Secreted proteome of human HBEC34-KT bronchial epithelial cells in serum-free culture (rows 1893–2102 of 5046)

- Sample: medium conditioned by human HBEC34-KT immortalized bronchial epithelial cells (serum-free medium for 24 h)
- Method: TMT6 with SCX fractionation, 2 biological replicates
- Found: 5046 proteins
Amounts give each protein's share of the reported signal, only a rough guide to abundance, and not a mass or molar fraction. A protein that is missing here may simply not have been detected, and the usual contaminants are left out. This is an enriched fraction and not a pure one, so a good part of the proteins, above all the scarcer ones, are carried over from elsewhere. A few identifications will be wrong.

- VRK1 [Q99986] | 93 ppm, known location: nucleus and cytoplasm
- UBE2I [P63279] | 93 ppm, known location: nucleus and cytoplasm
- PARN [O95453] | 93 ppm, known location: nucleus and cytoplasm
- OBSCN [Q5VST9] | 93 ppm, found in 1 of 2, known location: cytoplasm and myofibril
- DNAJC11 [Q9NVH1] | 93 ppm, known location: mitochondrion
- RPL27 [P61353] | 93 ppm, known location: cytoplasm and cytosol
- GYG1 [P46976] | 93 ppm, known location: cytoplasm and nucleus
- SIRT2 [Q8IXJ6] | 93 ppm, known location: nucleus and cytoplasm
- CDC20 [Q12834] | 93 ppm, known location: cytoplasm and cytoskeleton
- RPL37 [P61927] | 93 ppm, known location: cytoplasm
- MRPL39 [Q9NYK5] | 93 ppm, known location: mitochondrion
- TPST1 [O60507] | 93 ppm, known location: Golgi
- POMGNT1 [Q8WZA1] | 92 ppm, known location: Golgi
- METAP1 [P53582] | 92 ppm, known location: cytoplasm
- EPCAM [P16422] | 92 ppm, known location: lateral cell membrane and cell junction
- NIPSNAP2 [O75323] | 92 ppm, known location: mitochondrion
- CBX5 [P45973] | 92 ppm, known location: nucleus and chromosome
- ARFGAP1 [Q8N6T3] | 92 ppm, known location: cytoplasm and Golgi
- PSMD9 [O00233] | 92 ppm
- RPS14 [P62263] | 92 ppm, known location: cytoplasm and nucleus
- FDXR [P22570] | 92 ppm, known location: mitochondrion
- CNOT3 [O75175] | 92 ppm, known location: cytoplasm and nucleus
- NOP2 [P46087] | 92 ppm, known location: nucleus and nucleolus
- SLIT2 [O94813] | 92 ppm, found in 1 of 2, known location: secreted
- PCM1 [Q15154] | 92 ppm, known location: cytoplasm and cytoskeleton
- UBL4A [P11441] | 92 ppm, known location: cytoplasm and cytosol
- PROCR [Q9UNN8] | 91 ppm, known location: membrane
- CAP2 [P40123] | 91 ppm, known location: cell membrane
- PTPRS [Q13332] | 91 ppm, known location: cell membrane and cell projection
- CCDC91 [Q7Z6B0] | 91 ppm, found in 1 of 2, known location: membrane and Golgi
- CAMSAP3 [Q9P1Y5] | 91 ppm, known location: cytoplasm and cytoskeleton
- GIT1 [Q9Y2X7] | 91 ppm, known location: cytoplasm and synapse
- MRPL11 [Q9Y3B7] | 91 ppm, known location: mitochondrion
- SORT1 [Q99523] | 91 ppm, known location: Golgi and endosome membrane
- OXR1 [Q8N573] | 91 ppm, known location: mitochondrion
- PIN1 [Q13526] | 91 ppm, known location: nucleus and cytoplasm
- DIDO1 [Q9BTC0] | 91 ppm, known location: cytoplasm and nucleus
- CCBE1 [Q6UXH8] | 91 ppm, found in 1 of 2, known location: secreted
- XYLT1 [Q86Y38] | 91 ppm, known location: Golgi and secreted
- RBBP6 [Q7Z6E9] | 91 ppm, known location: nucleus and nucleolus
- VAV2 [P52735] | 91 ppm
- GORASP2 [Q9H8Y8] | 90 ppm, known location: Golgi and endoplasmic reticulum
- NRDC [O43847] | 90 ppm, known location: mitochondrion and cell projection
- SACS [Q9NZJ4] | 90 ppm, known location: cytoplasm
- LIMCH1 [Q9UPQ0] | 90 ppm, known location: cytoplasm and cytoskeleton
- UBE2V2 [Q15819] | 90 ppm
- TSN [Q15631] | 90 ppm, known location: cytoplasm and nucleus
- EXOSC8 [Q96B26] | 90 ppm, known location: cytoplasm and nucleus
- SPTBN4 [Q9H254] | 90 ppm, found in 1 of 2, known location: cytoplasm and cytoskeleton
- BOLA2 [Q9H3K6] | 90 ppm, known location: cytoplasm and nucleus
- ZNF326 [Q5BKZ1] | 90 ppm, known location: nucleus
- BRD4 [O60885] | 90 ppm, known location: nucleus and chromosome
- RNASET2 [O00584] | 90 ppm, known location: secreted and lysosome
- PPCS [Q9HAB8] | 90 ppm
- HDAC2 [Q92769] | 90 ppm, known location: nucleus and cytoplasm
- NHLRC2 [Q8NBF2] | 90 ppm, known location: cytoplasm and cytosol
- NIPSNAP3A [Q9UFN0] | 90 ppm, known location: cytoplasm and cytosol
- TBL1XR1 [Q9BZK7] | 90 ppm, known location: nucleus
- NBEA [Q8NFP9] | 90 ppm, known location: cytoplasm and membrane
- ST6GAL1 [P15907] | 90 ppm, known location: Golgi and secreted
- TTN [Q8WZ42] | 90 ppm, known location: cytoplasm and nucleus
- RNF114 [Q9Y508] | 90 ppm, known location: cytoplasm and nucleus
- EBNA1BP2 [Q99848] | 90 ppm, known location: nucleus and nucleolus
- PFDN5 [Q99471] | 89 ppm, known location: nucleus and cytoplasm
- CAPZA2 [P47755] | 89 ppm
- IWS1 [Q96ST2] | 89 ppm, known location: nucleus
- NUP58 [Q9BVL2] | 89 ppm, known location: nucleus and nuclear pore complex
- MTHFD2 [P13995] | 89 ppm, known location: mitochondrion
- SNRPF [P62306] | 89 ppm, known location: cytoplasm and cytosol
- TCAF1 [Q9Y4C2] | 89 ppm, known location: cell membrane
- TMED10 [P49755] | 89 ppm, known location: endoplasmic reticulum and Golgi
- UBFD1 [O14562] | 89 ppm
- SRSF11 [Q05519] | 89 ppm, known location: nucleus
- UBE2L3 [P68036] | 89 ppm, known location: nucleus and cytoplasm
- EIF2B1 [Q14232] | 89 ppm, known location: cytoplasm and cytosol
- POLR3B [Q9NW08] | 89 ppm, known location: nucleus and cytoplasm
- PPP1R21 [Q6ZMI0] | 89 ppm, known location: early endosome
- PEX19 [P40855] | 88 ppm, known location: cytoplasm and peroxisome
- SLC38A5 [Q8WUX1] | 88 ppm, found in 1 of 2, known location: cell membrane
- DDX19A [Q9NUU7] | 88 ppm, known location: cytoplasm and nucleus
- DPP4 [P27487] | 88 ppm, known location: secreted and cell membrane
- TOMM34 [Q15785] | 88 ppm, known location: cytoplasm and mitochondrion
- RPL17 [P18621] | 88 ppm, known location: cytoplasm
- RPS28 [P62857] | 88 ppm, known location: cytoplasm and cytosol
- SELENBP1 [Q13228] | 88 ppm, known location: nucleus and cytoplasm
- CRYZL1 [O95825] | 87 ppm, known location: early endosome
- RAB39A [Q14964] | 87 ppm, known location: cell membrane and cytoplasmic vesicle
- PPM1A [P35813] | 87 ppm, known location: nucleus and cytoplasm
- CTH [P32929] | 87 ppm, known location: cytoplasm
- AMPH [P49418] | 87 ppm, known location: cytoplasmic vesicle and secretory vesicle
- REEP5 [Q00765] | 87 ppm, known location: endoplasmic reticulum and sarcoplasmic reticulum membrane
- POLDIP2 [Q9Y2S7] | 87 ppm, known location: mitochondrion and nucleus
- PRPSAP2 [O60256] | 87 ppm
- RBMXL1 [Q96E39] | 87 ppm, known location: nucleus
- NAT10 [Q9H0A0] | 87 ppm, known location: nucleus and nucleolus
- MAGED2 [Q9UNF1] | 87 ppm
- CCDC88A [Q3V6T2] | 87 ppm, known location: cell membrane and cytoplasm
- STX12 [Q86Y82] | 87 ppm, known location: endosome membrane and Golgi
- EIF2AK2 [P19525] | 87 ppm, known location: cytoplasm and nucleus
- SPOCK3 [Q9BQ16] | 86 ppm, known location: secreted and extracellular space
- CTR9 [Q6PD62] | 86 ppm, known location: nucleus
- CNPY3 [Q9BT09] | 86 ppm, known location: endoplasmic reticulum
- RPS19 [P39019] | 86 ppm, known location: cytoplasm and nucleus
- ABCF2 [Q9UG63] | 86 ppm
- LLGL1 [Q15334] | 86 ppm, known location: early endosome membrane and Golgi
- TARDBP [Q13148] | 86 ppm, known location: nucleus and cytoplasm
- ELOA [Q14241] | 86 ppm, known location: nucleus
- VPS33A [Q96AX1] | 86 ppm, known location: cytoplasmic vesicle and late endosome membrane
- NPTXR [O95502] | 86 ppm, known location: membrane
- CA8 [P35219] | 86 ppm
- PTPN1 [P18031] | 86 ppm, known location: endoplasmic reticulum
- AIP [O00170] | 86 ppm, known location: cytoplasm
- ZNF207 [O43670] | 86 ppm, known location: nucleus and chromosome
- EDIL3 [O43854] | 86 ppm, known location: secreted
- PUM3 [Q15397] | 86 ppm, known location: nucleus and nucleolus
- SHMT1 [P34896] | 86 ppm, known location: cytoplasm
- SRSF5 [Q13243] | 85 ppm, known location: nucleus
- XRCC1 [P18887] | 85 ppm, known location: nucleus and chromosome
- STRIP1 [Q5VSL9] | 85 ppm, known location: cytoplasm
- PMM2 [O15305] | 85 ppm, known location: cytoplasm
- PDCL3 [Q9H2J4] | 85 ppm, known location: cytoplasm and perinuclear region
- LPL [P06858] | 85 ppm, known location: cell membrane and secreted
- GMFB [P60983] | 85 ppm
- ATP5PO [P48047] | 85 ppm, known location: mitochondrion
- NENF [Q9UMX5] | 85 ppm, known location: secreted and extracellular space
- COL4A5 [P29400] | 85 ppm, found in 1 of 2, known location: secreted and extracellular space
- ISG15 [P05161] | 85 ppm, known location: cytoplasm and secreted
- BICD2 [Q8TD16] | 85 ppm, known location: Golgi and cytoplasm
- ATRX [P46100] | 85 ppm, known location: nucleus and chromosome
- CPT2 [P23786] | 85 ppm, known location: mitochondrion
- ZC3H4 [Q9UPT8] | 85 ppm, known location: chromosome
- PLPBP [O94903] | 85 ppm
- TTLL12 [Q14166] | 84 ppm, known location: cytoplasm and midbody
- IGFBP5 [P24593] | 84 ppm, known location: secreted and cytoplasm
- MAP3K4 [Q9Y6R4] | 84 ppm, known location: cytoplasm and perinuclear region
- QTRT1 [Q9BXR0] | 84 ppm, known location: cytoplasm and mitochondrion
- ADD2 [P35612] | 84 ppm, known location: cytoplasm and cytoskeleton
- NUDCD1 [Q96RS6] | 84 ppm, known location: cytoplasm and nucleus
- MRPL43 [Q8N983] | 84 ppm, found in 1 of 2, known location: mitochondrion
- RBM17 [Q96I25] | 84 ppm, known location: nucleus
- INPP5F [Q9Y2H2] | 84 ppm, known location: membrane and clathrin-coated pit
- ATP6V1H [Q9UI12] | 84 ppm, known location: cytoplasmic vesicle and clathrin-coated vesicle membrane
- LRRC59 [Q96AG4] | 84 ppm, known location: microsome membrane and endoplasmic reticulum
- PPP3CC [P48454] | 84 ppm, known location: mitochondrion
- AKAP8L [Q9ULX6] | 83 ppm, known location: nucleus and pml body
- AKT3 [Q9Y243] | 83 ppm, known location: nucleus and cytoplasm
- CSTF2T [Q9H0L4] | 83 ppm, known location: nucleus
- APRT [P07741] | 83 ppm, known location: cytoplasm
- NCK1 [P16333] | 83 ppm, known location: cytoplasm and endoplasmic reticulum
- PYCR2 [Q96C36] | 83 ppm, known location: cytoplasm and mitochondrion
- SEC22B [O75396] | 83 ppm, known location: endoplasmic reticulum and Golgi
- NUFIP2 [Q7Z417] | 83 ppm, known location: nucleus and cytoplasm
- VPS26B [Q4G0F5] | 83 ppm, known location: cytoplasm and membrane
- ALDH1A2 [O94788] | 83 ppm, known location: cytoplasm
- RCOR3 [Q9P2K3] | 83 ppm, known location: nucleus
- GLA [P06280] | 82 ppm, known location: lysosome
- TRIR [Q9BQ61] | 82 ppm
- CDC40 [O60508] | 82 ppm, found in 1 of 2, known location: nucleus
- PEG10 [Q86TG7] | 82 ppm, known location: extracellular vesicle membrane and cytoplasm
- PPP4R3B [Q5MIZ7] | 82 ppm, found in 1 of 2, known location: cytoplasm and cytoskeleton
- CSNK2B [P67870] | 82 ppm, known location: nucleus
- TBCE [Q15813] | 82 ppm, known location: cytoplasm and cytoskeleton
- CDK4 [P11802] | 82 ppm, known location: cytoplasm and nucleus
- SLC25A25 [Q6KCM7] | 82 ppm, known location: mitochondrion
- NUP188 [Q5SRE5] | 82 ppm, known location: nucleus and nuclear pore complex
- SRPRB [Q9Y5M8] | 82 ppm, known location: endoplasmic reticulum
- MEGF8 [Q7Z7M0] | 82 ppm, known location: membrane
- PCSK2 [P16519] | 82 ppm, known location: cytoplasmic vesicle and secretory vesicle
- LBR [Q14739] | 82 ppm, known location: nucleus and endoplasmic reticulum
- ABI2 [Q9NYB9] | 81 ppm, known location: cytoplasm and nucleus
- ISOC1 [Q96CN7] | 81 ppm
- TFG [Q92734] | 81 ppm, known location: endoplasmic reticulum
- HMBS [P08397] | 81 ppm, known location: cytoplasm and cytosol
- AASDHPPT [Q9NRN7] | 81 ppm, known location: cytoplasm and cytosol
- RPL37A [P61513] | 81 ppm, known location: cytoplasm
- P3H1 [Q32P28] | 81 ppm, known location: endoplasmic reticulum and secreted
- LYPLA2 [O95372] | 81 ppm, known location: cytoplasm
- RPS20 [P60866] | 81 ppm, known location: cytoplasm
- CUX1 [P39880] | 81 ppm, known location: nucleus
- NCOA5 [Q9HCD5] | 81 ppm, known location: nucleus
- DHRS7 [Q9Y394] | 81 ppm, known location: endoplasmic reticulum
- BTBD17 [A6NE02] | 81 ppm, known location: secreted
- MAPK14 [Q16539] | 81 ppm, known location: cytoplasm and nucleus
- FHL2 [Q14192] | 81 ppm, known location: cytoplasm and nucleus
- BCL2L2 [Q92843] | 81 ppm, known location: mitochondrion
- CRABP1 [P29762] | 81 ppm, known location: cytoplasm
- ACSS2 [Q9NR19] | 81 ppm, known location: cytoplasm and cytosol
- ANK2 [Q01484] | 81 ppm, known location: cytoplasm and cytoskeleton
- POLE3 [Q9NRF9] | 80 ppm, known location: nucleus
- MCCC2 [Q9HCC0] | 80 ppm, known location: mitochondrion
- FERMT1 [Q9BQL6] | 80 ppm, known location: cytoplasm and cytoskeleton
- STRN3 [Q13033] | 80 ppm, known location: cytoplasm and membrane
- CHID1 [Q9BWS9] | 80 ppm, known location: secreted and lysosome
- UFL1 [O94874] | 80 ppm, known location: endoplasmic reticulum and cytoplasm
- PSMD10 [O75832] | 80 ppm, known location: cytoplasm and nucleus
- GCLC [P48506] | 80 ppm
- MYG1 [Q9HB07] | 80 ppm, known location: nucleus and nucleoplasm
- NRXN1 [Q9ULB1] | 80 ppm, known location: presynaptic cell membrane
- AKT2 [P31751] | 80 ppm, known location: cytoplasm and nucleus
- MEMO1 [Q9Y316] | 80 ppm
- SYN1 [P17600] | 80 ppm, known location: synapse and Golgi
- OLFM3 [Q96PB7] | 80 ppm, known location: secreted and synapse
- PHPT1 [Q9NRX4] | 80 ppm, known location: cytoplasm
- ATG3 [Q9NT62] | 80 ppm, known location: cytoplasm
- MRPS27 [Q92552] | 80 ppm, known location: cytoplasm and mitochondrion
- ASL [P04424] | 80 ppm
- GDAP1 [Q8TB36] | 80 ppm, known location: mitochondrion and cytoplasm
- SCYL2 [Q6P3W7] | 80 ppm, known location: cytoplasmic vesicle and clathrin-coated vesicle
- ZC3H15 [Q8WU90] | 80 ppm, known location: cytoplasm and nucleus
- PPM1B [O75688] | 79 ppm, known location: cytoplasm and cytosol